== oxa-1 (OXA mitochondrial inner membrane insertase homolog), Caenorhabditis elegans ==

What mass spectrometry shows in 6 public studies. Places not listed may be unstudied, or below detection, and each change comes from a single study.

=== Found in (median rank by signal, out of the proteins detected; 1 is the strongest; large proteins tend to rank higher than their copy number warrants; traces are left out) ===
* young adult	rank 2100 of 5400 (1 study)
* whole organism	rank 2200 of 5300 (1 study)
* whole animal	rank 2600 of 6000 (1 study)
* gonad	rank 1700 of 2500 (1 study)
* whole body	rank 2600 of 5100 (2 studies, 2100 to 3000)

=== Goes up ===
* ncl-1 RNAi vs control RNAi at adult day 12 [whole adult Caenorhabditis elegans worms fed E. coli HT115]: 1.5-fold (n=5)

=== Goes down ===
* adult day 12 vs adult day 2, both control RNAi [whole adult Caenorhabditis elegans worms fed E. coli HT115]: 1.5-fold (n=5)